Title: I79_009403 (Adrenal ferredoxin) in Cricetulus griseus

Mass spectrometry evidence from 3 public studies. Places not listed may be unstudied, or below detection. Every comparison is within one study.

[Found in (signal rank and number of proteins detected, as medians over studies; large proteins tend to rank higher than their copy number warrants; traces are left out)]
  CHO-K1GS cells [rank 1200 of 4700 (1 study)]
  CHO-K1 cells [rank 1700 of 4400 (3 studies, 700 to 3600)]

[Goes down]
  non-antibody-producing CHO-K1GS cells grown in shake-flask culture | stationary phase (168 h) vs exponential growth phase (96 h) | 1.6× (n=4)